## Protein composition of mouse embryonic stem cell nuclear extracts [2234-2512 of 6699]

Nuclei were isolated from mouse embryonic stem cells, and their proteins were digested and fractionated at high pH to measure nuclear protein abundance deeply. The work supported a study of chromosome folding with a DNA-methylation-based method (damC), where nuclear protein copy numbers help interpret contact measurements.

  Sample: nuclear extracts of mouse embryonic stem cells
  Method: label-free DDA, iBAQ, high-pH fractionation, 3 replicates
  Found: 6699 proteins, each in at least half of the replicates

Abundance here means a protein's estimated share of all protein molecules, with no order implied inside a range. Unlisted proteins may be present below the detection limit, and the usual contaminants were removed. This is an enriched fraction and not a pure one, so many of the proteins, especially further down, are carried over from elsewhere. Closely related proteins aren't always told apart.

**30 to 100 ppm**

| Gene | Description | Annotated in |
| --- | --- | --- |
| Abcb7 | Iron-sulfur clusters transporter ABCB7, mitochondrial | mitochondrion |
| Acaa1a/Acaa1b | 3-ketoacyl-CoA thiolase A, peroxisomal | peroxisome |
| Acaa2 | 3-ketoacyl-CoA thiolase, mitochondrial | mitochondrion |
| Ahsa1 | Activator of 90 kDa heat shock protein ATPase homolog 1 | cytoplasm and cytosol |
| Anapc1 | Anaphase-promoting complex subunit 1 |  |
| Ap1m1 | AP-1 complex subunit mu-1 | Golgi and cytoplasmic vesicle |
| Arfgap2 | ADP-ribosylation factor GTPase-activating protein 2 | cytoplasm and Golgi |
| Arid4a | AT-rich interactive domain-containing protein 4A | nucleus |
| Arid4b | AT-rich interactive domain-containing protein 4B | nucleus |
| Atad2b | ATPase family, AAA domain containing 2B |  |
| Atp1b3 | Sodium/potassium-transporting ATPase subunit beta-3 | apical cell membrane and basolateral cell membrane |
| Atp6v1h | V-type proton ATPase subunit H | cytoplasmic vesicle and clathrin-coated vesicle membrane |
| Atxn2 | Ataxin-2 | cytoplasm |
| Bcap29 | B-cell receptor-associated protein 29 | endoplasmic reticulum |
| Bckdk | Branched-chain alpha-ketoacid dehydrogenase kinase | mitochondrion |
| Bicral | BRD4-interacting chromatin-remodeling complex-associated protein-like |  |
| Ccar2 | Cell cycle and apoptosis regulator protein 2 | nucleus and cytoplasm |
| Ccdc174 | Coiled-coil domain-containing protein 174 | nucleus |
| Ccdc9 | Coiled-coil domain containing 9 |  |
| Ccnt1 | Cyclin-T1 | nucleus |
| Cd151 | CD151 antigen | cell membrane |
| Cenpt | Centromere protein T | nucleus and chromosome |
| Cenpu | Centromere protein U | cytoplasm and nucleus |
| Cep57 | Centrosomal protein of 57 kDa | nucleus and cytoplasm |
| Cfap20 | Cilia- and flagella-associated protein 20 | nucleus and cytoplasm |
| Chmp4c | Charged multivesicular body protein 4c | cytoplasm and cytosol |
| Cirbp | Cold-inducible RNA-binding protein | nucleus and nucleoplasm |
| Clk4 | Dual specificity protein kinase CLK4 | nucleus |
| Cmc1 | COX assembly mitochondrial protein homolog | mitochondrion |
| Cnot11 | CCR4-NOT transcription complex subunit 11 | cytoplasm and nucleus |
| Ctbp1 | C-terminal-binding protein 1 | cytoplasm and nucleus |
| Cul1 | Cullin-1 |  |
| Dctn4 | Dynactin subunit 4 | cytoplasm and cytoskeleton |
| Dgcr8 | Microprocessor complex subunit DGCR8 | nucleus and nucleolus |
| Dhcr7 | 7-dehydrocholesterol reductase | endoplasmic reticulum |
| Dnajb1 | DnaJ homolog subfamily B member 1 | cytoplasm and nucleus |
| Dnajc13 | DnaJ heat shock protein family (Hsp40) member C13 |  |
| Dnajc21 | DnaJ homolog subfamily C member 21 | cytoplasm and nucleus |
| Echdc2 | Enoyl-CoA hydratase domain-containing protein 2, mitochondrial | mitochondrion |
| Ect2 | Protein ECT2 | nucleus and cytoplasm |
| Eef1e1 | Eukaryotic translation elongation factor 1 epsilon-1 | cytoplasm and nucleus |
| Enox1 | Ecto-NOX disulfide-thiol exchanger 1 | cell membrane and secreted |
| Fanci | Fanconi anemia group I protein homolog | nucleus and cytoplasm |
| Fkbp15 | FK506-binding protein 15 | cytoplasm and cell projection |
| Fkbp1a | Peptidyl-prolyl cis-trans isomerase FKBP1A | cytoplasm and cytosol |
| Flot2 | Flotillin-2 | cell membrane and membrane |
| Gosr2 | Golgi SNAP receptor complex member 2 | Golgi and endoplasmic reticulum |
| Gpkow | G-patch domain and KOW motifs-containing protein | nucleus |
| Gps1 | COP9 signalosome complex subunit 1 | cytoplasm and nucleus |
| Gsk3a | Glycogen synthase kinase-3 alpha |  |
| Gtf2a2 | Transcription initiation factor IIA subunit 2 | nucleus |
| Ide | Insulin-degrading enzyme | cytoplasm and cytosol |
| Idh3g | Isocitrate dehydrogenase [NAD] subunit gamma 1, mitochondrial | mitochondrion |
| Ino80b | INO80 complex subunit B | nucleus and nucleolus |
| Kif5b | Kinesin-1 heavy chain | cytoplasm and cytoskeleton |
| Kifc5b | Kinesin-like protein |  |
| Lire1 | LINE-1 retrotransposable element ORF1 protein | nucleus and nucleolus |
| Map2k7 | Dual specificity mitogen-activated protein kinase kinase 7 | nucleus and cytoplasm |
| Mcu | Calcium uniporter protein, mitochondrial | mitochondrion |
| Mdh1 | Malate dehydrogenase, cytoplasmic | cytoplasm and cytosol |
| Med17 | Mediator of RNA polymerase II transcription subunit 17 | nucleus |
| Med22 | Mediator of RNA polymerase II transcription subunit 22 | nucleus |
| Med24 | Mediator of RNA polymerase II transcription subunit 24 | nucleus |
| Med6 | Mediator of RNA polymerase II transcription subunit 6 | nucleus |
| Mesd | LRP chaperone MESD | endoplasmic reticulum |
| Mideas | Mitotic deacetylase associated SANT domain protein |  |
| Mis18bp1 | Mis18-binding protein 1 | nucleus and chromosome |
| Mnat1 | CDK-activating kinase assembly factor MAT1 | nucleus |
| Mpv17 | Mitochondrial inner membrane protein Mpv17 | mitochondrion |
| Mrm3 | rRNA methyltransferase 3, mitochondrial | mitochondrion |
| Mrpl14 | Large ribosomal subunit protein uL14m | mitochondrion |
| Mrpl38 | Large ribosomal subunit protein mL38 | mitochondrion |
| Mtatp6 | ATP synthase F(0) complex subunit a | mitochondrion |
| Mtch1 | Mitochondrial carrier homolog 1 | mitochondrion |
| Myo1b | Unconventional myosin-Ib |  |
| Myo1c | Unconventional myosin-Ic | cytoplasm and nucleus |
| Naf1 | H/ACA ribonucleoprotein complex non-core subunit NAF1 | cytoplasm and nucleus |
| Nedd8 | Ubiquitin-like protein NEDD8 | nucleus |
| Nipbl | Nipped-B-like protein | nucleus and chromosome |
| Nsmce4a | Non-structural maintenance of chromosomes element 4 |  |
| Numb | Protein numb homolog | cell membrane and endosome membrane |
| Pagr1a | PAXIP1-associated glutamate-rich protein 1A | nucleus |
| Palm | Paralemmin-1 | cell membrane and cell projection |
| Pclaf | PCNA-associated factor | nucleus and cytoplasm |
| Pdhx | Pyruvate dehydrogenase protein X component, mitochondrial | mitochondrion |
| Pfdn2 | Prefoldin subunit 2 | nucleus and cytoplasm |
| Phf12 | PHD finger protein 12 | nucleus |
| Phf20 | PHD finger protein 20 | nucleus |
| Pias2 | E3 SUMO-protein ligase PIAS2 | nucleus and pml body |
| Plekha7 | Pleckstrin homology domain-containing family A member 7 | cell junction and adherens junction |
| Pmf1 | Polyamine-modulated factor 1 | nucleus and chromosome |
| Polr2k | DNA-directed RNA polymerases I, II, and III subunit RPABC4 | nucleus and nucleolus |
| Pop7 | Ribonuclease P protein subunit p20 | nucleus and nucleolus |
| Ppp1r12c | Protein phosphatase 1 regulatory subunit 12C | cytoplasm and cytoskeleton |
| Preb | Guanine nucleotide-exchange factor SEC12 | endoplasmic reticulum and nucleus |
| Prpf18 | Pre-mRNA-splicing factor 18 | nucleus |
| Prr12 | Proline-rich protein 12 | nucleus and postsynaptic density |
| Psma1 | Proteasome subunit alpha type-1 | cytoplasm and nucleus |
| Pwwp2a | PWWP domain-containing protein 2A | nucleus |
| Q3TQI7 | Splicing factor C9orf78 homolog | nucleus and chromosome |
| Rab10 | Ras-related protein Rab-10 | cytoplasmic vesicle membrane and Golgi |
| Rab11b/Rab11a | Ras-related protein Rab-11B | recycling endosome membrane and cytoplasmic vesicle |
| Rac1/Rac2 | Ras-related C3 botulinum toxin substrate 1 | cell membrane and melanosome |
| Rhoa/Rhoc | Transforming protein RhoA | cell membrane and cytoplasm |
| Rhot1 | Mitochondrial Rho GTPase 1 | mitochondrion |
| Rnaseh2b | Ribonuclease H2 subunit B | nucleus |
| Rpp40 | Ribonuclease P protein subunit p40 | nucleus and nucleolus |
| S100a10 | Protein S100-A10 |  |
| Scamp3 | Secretory carrier-associated membrane protein 3 | membrane |
| Scfd1 | Sec1 family domain-containing protein 1 | cytoplasm and endoplasmic reticulum |
| Selenot | Thioredoxin reductase-like selenoprotein T | endoplasmic reticulum |
| Sgpl1 | Sphingosine-1-phosphate lyase 1 | endoplasmic reticulum |
| Shmt1 | Serine hydroxymethyltransferase, cytosolic | cytoplasm |
| Slc16a3 | Monocarboxylate transporter 4 | cell membrane and basolateral cell membrane |
| Smarcc2 | SWI/SNF complex subunit SMARCC2 | nucleus |
| Snapc2 | snRNA-activating protein complex subunit 2 | nucleus |
| Snx27 | Sorting nexin-27 | early endosome membrane and cytoplasm |
| Spats2 | Spermatogenesis-associated serine-rich protein 2 | cytoplasm |
| Spry4 | Protein sprouty homolog 4 | cytoplasm and cell projection |
| Stt3b | Dolichyl-diphosphooligosaccharide--protein glycosyltransferase subunit STT3B | endoplasmic reticulum |
| Surf1 | Surfeit locus protein 1 | mitochondrion |
| Taok1 | Serine/threonine-protein kinase TAO1 | cytoplasm |
| Tbrg1 | Transforming growth factor beta regulator 1 | nucleus |
| Tdp1 | Tyrosyl-DNA phosphodiesterase 1 | nucleus and cytoplasm |
| Tfap2c | Transcription factor AP-2, gamma |  |
| Tfdp1 | Transcription factor Dp-1 | nucleus and cytoplasm |
| Timm29 | Mitochondrial import inner membrane translocase subunit Tim29 | mitochondrion |
| Tinf2 | TERF1-interacting nuclear factor 2 | nucleus and chromosome |
| Tm9sf3 | Transmembrane 9 superfamily member 3 | membrane |
| Tomm6 | Mitochondrial import receptor subunit TOM6 homolog | mitochondrion |
| Tp53 | Cellular tumor antigen p53 | cytoplasm and nucleus |
| Tpm4 | Tropomyosin alpha-4 chain | cytoplasm and cytoskeleton |
| Trmt1l | tRNA (guanine(27)-N(2))-dimethyltransferase | nucleus and nucleolus |
| Trrap | Transformation/transcription domain-associated protein | nucleus |
| Tsg101 | Tumor susceptibility gene 101 protein | cytoplasm and early endosome membrane |
| Ttf1 | Transcription termination factor 1 | nucleus and nucleolus |
| Txnip | Thioredoxin-interacting protein | cytoplasm |
| Ubac2 | Ubiquitin-associated domain-containing protein 2 | endoplasmic reticulum |
| Ubfd1 | Ubiquitin domain-containing protein UBFD1 |  |
| Ubn2 | Ubinuclein-2 |  |
| Uchl1 | Ubiquitin carboxyl-terminal hydrolase isozyme L1 | cytoplasm and endoplasmic reticulum |
| Upf3b | UPF3 regulator of nonsense transcripts homolog B (yeast) |  |
| Usf2 | Upstream stimulatory factor 2 | nucleus |
| Wasl | Actin nucleation-promoting factor WASL | cytoplasm and cytoskeleton |
| Wdhd1 | WD repeat and HMG-box DNA-binding protein 1 | nucleus and nucleoplasm |
| Wdr48 | WD repeat-containing protein 48 | nucleus and cytoplasm |
| Zfp185 | Zinc finger protein 185 |  |
| Zfp292 | Zinc finger protein 292 | nucleus |
| Zfp444 | Zinc finger protein 444 |  |
| Zfp57 | Zinc finger protein 57 | nucleus |
| Zfp809 | Zinc finger protein 809 | nucleus |
| Znf451 | E3 SUMO-protein ligase ZNF451 | nucleus and pml body |
| Znf598 | E3 ubiquitin-protein ligase ZNF598 | cytoplasm and cytosol |
| Znf609 | Zinc finger protein 609 | nucleus |
| Znf655 | Zinc finger protein 655 | nucleus |

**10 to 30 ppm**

| Symbol | Description | Annotated in |
| --- | --- | --- |
| Abcd3 | ATP-binding cassette sub-family D member 3 | peroxisome |
| Adnp2 | Activity-dependent neuroprotector homeobox protein 2 | nucleus |
| Ago2 | Protein argonaute-2 | cytoplasm and p-body |
| Ahcy | Adenosylhomocysteinase | cytoplasm and melanosome |
| Akap8l | A-kinase anchor protein 8-like | nucleus and pml body |
| Amt | Aminomethyltransferase, mitochondrial | mitochondrion |
| Arhgap17 | Rho GTPase-activating protein 17 | membrane and cytoplasm |
| Arpc1a | Actin-related protein 2/3 complex subunit 1A | cytoplasm and cytoskeleton |
| Asns | Asparagine synthetase [glutamine-hydrolyzing] |  |
| Asph | Aspartyl/asparaginyl beta-hydroxylase | endoplasmic reticulum and sarcoplasmic reticulum membrane |
| Atl2 | Atlastin-2 | endoplasmic reticulum |
| Atp6v0a1 | V-type proton ATPase 116 kDa subunit a 1 | cytoplasmic vesicle and clathrin-coated vesicle membrane |
| Bap1 | Ubiquitin carboxyl-terminal hydrolase BAP1 | cytoplasm and nucleus |
| Carnmt1 | Carnosine N-methyltransferase | cytoplasm and cytosol |
| Casc3 | Protein CASC3 | cytoplasm and perinuclear region |
| Cbx2 | Chromobox protein homolog 2 | nucleus and chromosome |
| Ccdc127 | Coiled-coil domain-containing protein 127 |  |
| Ccdc43 | Coiled-coil domain-containing protein 43 |  |
| Cdc23 | Cell division cycle protein 23 homolog |  |
| Cdyl2 | Chromodomain Y-like protein 2 | nucleus |
| Cir1 | Corepressor interacting with RBPJ 1 | nucleus and cytoplasm |
| Clasrp | CLK4-associating serine/arginine rich protein | nucleus and nucleoplasm |
| Cmas | N-acylneuraminate cytidylyltransferase | nucleus |
| Comtd1 | Catechol O-methyltransferase domain-containing protein 1 | membrane |
| Cops4 | COP9 signalosome complex subunit 4 | cytoplasm and nucleus |
| Crebbp | Histone lysine acetyltransferase CREBBP | cytoplasm and nucleus |
| Dhx29 | ATP-dependent RNA helicase DHX29 | cytoplasm |
| Dmrt1 | Doublesex- and mab-3-related transcription factor 1 | nucleus |
| Dpf1 | Zinc finger protein neuro-d4 | cytoplasm and nucleus |
| Dus3l | tRNA-dihydrouridine(47) synthase [NAD(P)(+)]-like |  |
| Elac2 | Zinc phosphodiesterase ELAC protein 2 | mitochondrion and nucleus |
| Elovl5 | Very long chain fatty acid elongase 5 | endoplasmic reticulum and cell projection |
| Fermt2 | Fermitin family homolog 2 | cytoplasm and cell cortex |
| Gadd45gip1 | Large ribosomal subunit protein mL64 | mitochondrion and nucleus |
| Gatd1 | Glutamine amidotransferase-like class 1 domain-containing protein 1 | secreted and early endosome |
| Gpatch8 | G patch domain-containing protein 8 |  |
| Gtf3c1 | General transcription factor 3C polypeptide 1 | nucleus |
| Haus5 | HAUS augmin-like complex subunit 5 | cytoplasm and cytoskeleton |
| Hdac6 | Protein deacetylase HDAC6 | cytoplasm and cytoskeleton |
| Hmg20b | SWI/SNF-related matrix-associated actin-dependent regulator of chromatin subfamily E member 1-related | nucleus and chromosome |
| Hmga2 | High mobility group protein HMGI-C | nucleus |
| Hsbp1 | Heat shock factor-binding protein 1 | nucleus |
| Ints10 | Integrator complex subunit 10 | nucleus |
| Ints8 | Integrator complex subunit 8 | nucleus and chromosome |
| Ist1 | IST1 homolog | cytoplasmic vesicle and cytoplasm |
| Jagn1 | Protein jagunal homolog 1 | endoplasmic reticulum |
| Kansl3 | KAT8 regulatory NSL complex subunit 3 | nucleus and mitochondrion |
| Kat8 | Histone acetyltransferase KAT8 | nucleus and chromosome |
| Kctd5 | BTB/POZ domain-containing protein KCTD5 | cytoplasm and cytosol |
| Klf3 | Krueppel-like factor 3 | nucleus |
| Lad1 | Ladinin-1 | secreted and extracellular space |
| Lrrc40 | Leucine-rich repeat-containing protein 40 |  |
| Mbip | MAP3K12-binding inhibitory protein 1 | nucleus and cytoplasm |
| Mcat | Malonyl-CoA-acyl carrier protein transacylase, mitochondrial | mitochondrion |
| Med27 | Mediator of RNA polymerase II transcription subunit 27 | nucleus |
| Med7 | Mediator of RNA polymerase II transcription subunit 7 | nucleus |
| Mrpl22 | Large ribosomal subunit protein uL22m | mitochondrion |
| Mrps17 | Small ribosomal subunit protein uS17m | mitochondrion |
| Mtpap | Poly(A) RNA polymerase, mitochondrial | cytoplasm and mitochondrion |
| Mycn | N-myc proto-oncogene protein | nucleus |
| Nanog | Homeobox protein NANOG | nucleus |
| Nap1l4 | Nucleosome assembly protein 1-like 4 | nucleus and cytoplasm |
| Ncapg2 | Condensin-2 complex subunit G2 | nucleus |
| Ndufb6 | NADH dehydrogenase [ubiquinone] 1 beta subcomplex subunit 6 | mitochondrion |
| Ndufs8 | NADH dehydrogenase [ubiquinone] iron-sulfur protein 8, mitochondrial | mitochondrion |
| Npat | Protein NPAT | nucleus |
| Nploc4 | Nuclear protein localization protein 4 homolog | cytoplasm and cytosol |
| Ntpcr | Cancer-related nucleoside-triphosphatase homolog |  |
| Nucks1 | Nuclear ubiquitous casein and cyclin-dependent kinase substrate 1 | nucleus and chromosome |
| Nup42 | Nucleoporin NUP42 |  |
| Otud6b | Deubiquitinase OTUD6B |  |
| Papolg | Poly(A) polymerase gamma | nucleus |
| Parl | Presenilin-associated rhomboid-like protein, mitochondrial | mitochondrion and nucleus |
| Pax6 | Paired box protein Pax-6 | nucleus and cytoplasm |
| Paxip1 | PAX-interacting protein 1 | nucleus and chromosome |
| Pbx2 | Pre-B-cell leukemia transcription factor 2 | nucleus |
| Pdlim5 | PDZ and LIM domain protein 5 | postsynaptic density and presynapse |
| Pelo | Protein pelota homolog | cytoplasm |
| Pgrmc2 | Membrane-associated progesterone receptor component 2 | membrane and nucleus |
| Phrf1 | PHD and RING finger domain-containing protein 1 |  |
| Pisd | Phosphatidylserine decarboxylase proenzyme, mitochondrial | mitochondrion and cytoplasm |
| Ppm1d | Protein phosphatase 1D | nucleus and cytoplasm |
| Ppm1g | Protein phosphatase 1G | nucleus and membrane |
| Ppp2r5c | Serine/threonine-protein phosphatase 2A 56 kDa regulatory subunit gamma isoform | nucleus and chromosome |
| Psmb7 | Proteasome subunit beta type-7 | cytoplasm and nucleus |
| Psmc1 | 26S proteasome regulatory subunit 4 | cytoplasm and nucleus |
| Q9CRC3 | UPF0235 protein C15orf40 homolog |  |
| Qrich1 | Transcriptional regulator QRICH1 | nucleus and cytoplasm |
| Rab14 | Ras-related protein Rab-14 | recycling endosome and early endosome membrane |
| Rab6a | Ras-related protein Rab-6A | Golgi and cytoplasmic vesicle |
| Rarg | Retinoic acid receptor gamma | nucleus and cytoplasm |
| Rbm12b2 | RNA-binding protein 12B-B |  |
| Rtn4 | Reticulon-4 | endoplasmic reticulum and cell membrane |
| Sae1 | SUMO-activating enzyme subunit 1 | nucleus |
| Sap30l | Histone deacetylase complex subunit SAP30L | nucleus and nucleolus |
| Sec23b | Protein transport protein Sec23B | cytoplasmic vesicle and copii-coated vesicle membrane |
| Sec24c | SEC24 homolog C, COPII coat complex component |  |
| Serf2/Serf1 | Small EDRK-rich factor 2 |  |
| Sh3gl1 | Endophilin-A2 | cytoplasm and early endosome membrane |
| Ska1 | SKA complex subunit 1 | cytoplasm and cytoskeleton |
| Slc4a1ap | Solute carrier family 4 (anion exchanger), member 1, adaptor protein |  |
| Srpk2 | SRSF protein kinase 2 | cytoplasm and nucleus |
| Tbl1x | F-box-like/WD repeat-containing protein TBL1X | nucleus |
| Thap11 | THAP domain-containing protein 11 | nucleus and cytoplasm |
| Timm44 | Mitochondrial import inner membrane translocase subunit TIM44 | mitochondrion |
| Tmtc3 | Protein O-mannosyl-transferase TMTC3 | membrane and endoplasmic reticulum |
| Topbp1 | DNA topoisomerase 2-binding protein 1 | nucleus and chromosome |
| Trim27 | Zinc finger protein RFP | nucleus and cytoplasm |
| Uba2 | SUMO-activating enzyme subunit 2 | cytoplasm and nucleus |
| Uimc1 | BRCA1-A complex subunit RAP80 | nucleus |
| Usp14 | Ubiquitin carboxyl-terminal hydrolase 14 | cytoplasm and cell membrane |
| Usp5 | Ubiquitin carboxyl-terminal hydrolase 5 | cytoplasm and stress granule |
| Vps36 | Vacuolar protein-sorting-associated protein 36 | cytoplasm and endosome |
| Washc1 | WASH complex subunit 1 | early endosome membrane and recycling endosome membrane |
| Wwp2 | NEDD4-like E3 ubiquitin-protein ligase WWP2 | nucleus |
| Zc3h10 | Zinc finger CCCH domain-containing protein 10 | nucleus |
| Zfp41 | Zinc finger protein 41 | nucleus |
| Zfx | Zinc finger X-chromosomal protein | nucleus |
| Zmym3 | Zinc finger MYM-type protein 3 | nucleus |
| Zmym5 | Zinc finger MYM-type protein 5 | nucleus |
| Zmynd8 | Zinc finger, MYND-type containing 8 |  |
| Znf106 | Zinc finger protein 106 | nucleus and nucleolus |
| Znf496 | Zinc finger protein 496 | nucleus |
| Zranb2 | Zinc finger Ran-binding domain-containing protein 2 | nucleus |